Title: ZG16B, Jacalin-type lectin domain-containing protein, Bos taurus

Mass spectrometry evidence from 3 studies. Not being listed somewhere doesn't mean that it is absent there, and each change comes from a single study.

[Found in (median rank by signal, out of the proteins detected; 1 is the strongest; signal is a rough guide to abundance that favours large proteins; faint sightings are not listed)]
• milk; no. 160 of 400 (1 study)
• milk somatic cells; no. 370 of 1500 (1 study)
• sour cream (microbial community with Bos taurus); no. 220 of 400 (1 study)
• cottage cheese (microbial community with Bos taurus); no. 300 of 700 (1 study)
• Brie cheese (microbial community with Bos taurus); no. 480 of 1400 (1 study)

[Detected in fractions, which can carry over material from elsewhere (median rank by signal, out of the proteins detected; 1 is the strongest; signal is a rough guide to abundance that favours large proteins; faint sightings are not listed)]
• infant formula, extracellular vesicles; no. 120 of 480 (1 study)